# Dxo Decapping and exoribonuclease protein, Mus musculus

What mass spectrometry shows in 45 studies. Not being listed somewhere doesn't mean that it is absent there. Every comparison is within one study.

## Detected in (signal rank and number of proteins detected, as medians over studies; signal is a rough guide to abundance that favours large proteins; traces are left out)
  spermatocytes | rank 2400 of 7000 (1 study)
  round spermatids | rank 3100 of 6100 (2 studies, 2700 to 3400)
  spermatogonia | rank 3100 of 5900 (2 studies, 3000 to 3200)
  γδT17 cells | rank 3200 of 6100 (1 study)
  MIN6 cells | rank 3800 of 8300 (1 study)
  CGR8 cells | rank 3300 of 6000 (1 study)
  bone marrow-derived macrophages | rank 3800 of 8000 (2 studies, 3300 to 4300)
  liver | rank 3800 of 7300 (8 studies, middle half 2900 to 5000)
  testis | rank 4300 of 8400 (3 studies, 4200 to 5000)
  spleen | rank 4400 of 8300 (3 studies, 4100 to 4700)
  anterior presomitic mesoderm | rank 4200 of 7500 (1 study)
  CD8+ T cells | rank 4100 of 7200 (2 studies, 4000 to 4300)
  jejunum | rank 4300 of 7600 (2 studies, 2800 to 5800)
  microglia | rank 4100 of 6800 (2 studies, 3700 to 4600)
  somites | rank 4500 of 7500 (1 study)
  intestine | rank 4700 of 8000 (1 study)
  embryonic stem cells | rank 4500 of 7300 (2 studies, 4000 to 5000)
  bone marrow inflammatory monocytes | rank 4300 of 6700 (1 study)
  B cells | rank 4500 of 7200 (2 studies, 4200 to 4800)
  lymph node T cells | rank 4700 of 7000 (1 study)
  kidney glomerulus | rank 5300 of 8800 (1 study)
  ovary | rank 5100 of 7900 (1 study)
  posterior presomitic mesoderm | rank 4900 of 7400 (1 study)
  spinal cord macrophages | rank 5300 of 8400 (1 study)
  neuroblastoma tumor | rank 5300 of 8200 (2 studies, 4300 to 6300)
  subcutaneous adipose tissue | rank 6000 of 8700 (1 study)
  glomeruli | rank 6700 of 9700 (1 study)

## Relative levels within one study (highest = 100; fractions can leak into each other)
  fractions of neural stem cells: cytosol 100, whole 58, nucleus 38

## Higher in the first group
  quiescent primary lung fibroblasts from mice, grown to confluence in culture | 450 mOsm/l medium vs 350 mOsm/l control, both at 37 °C | 1.5× (n=2)
  quiescent primary lung fibroblasts from mice, grown to confluence in culture | 32 °C vs 37 °C, both in 350 mOsm/l medium | 1.8× (n=2)

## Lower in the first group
  primary B cells from mouse lymph nodes | activated vs naive | quantified only in Naive (n=3)
  CD19+ B cells sorted from lymph nodes of adult C57BL/6 mice | LPS and IL-4 (24 h) vs naive | 2.8× (n=3)
  splenic CD23+ B cells from mice, purified and stimulated in vitro | TLR9 ligand added vs none, in wild-type B cells stimulated with anti-IgM and anti-CD40 | 1.4× (n=4)
  splenic CD23+ B cells from mice, purified and stimulated in vitro | TLR9 ligand added vs none, in Rock1 knockout B cells stimulated with anti-IgM and anti-CD40 | 1.4× (n=4)
  B cells purified from lymph nodes of adult C57BL/6 mice | anti-CD40 (40 h) vs naive | 1.9× (n=3)
  B cells purified from lymph nodes of adult C57BL/6 mice | anti-CD40 + IL-4 (40 h) vs naive | 2.8× (n=3)
  B cells purified from lymph nodes of adult C57BL/6 mice | anti-IgM (40 h) vs naive | 2.1× (n=3)
  B cells purified from lymph nodes of adult C57BL/6 mice | anti-IgM + anti-CD40 (40 h) vs naive | 2× (n=3); this study has 2 more such comparisons
  primary CD4+ T cells from mice transduced with an empty vector | CD3/CD28 activation for 48 h vs non-stimulated, empty vector | 2.2× (n=4)
  mouse embryonic fibroblasts and early iPSC colonies during reprogramming with Yamanaka factors | CYLD-deficient vs wild-type, day 3 of reprogramming | 3.1× (n=3)
  mouse embryonic fibroblasts and early iPSC colonies during reprogramming with Yamanaka factors | CYLD-deficient vs wild-type, day 4 of reprogramming | 1.7× (n=3)
  mouse embryonic stem cell-derived gastruloids | 48 h vs 0 h | 1.8× (n=3)
  mouse embryonic stem cell-derived gastruloids | 96 h vs 0 h | 1.5× (n=3)
  sorted male germ cells from mouse testis | early pachytene vs zygotene spermatocytes | 1.6× (n=3)

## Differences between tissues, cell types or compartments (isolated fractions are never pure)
  mouse neural stem cells | nucleus vs cytosol | 2.6× lower (n=4)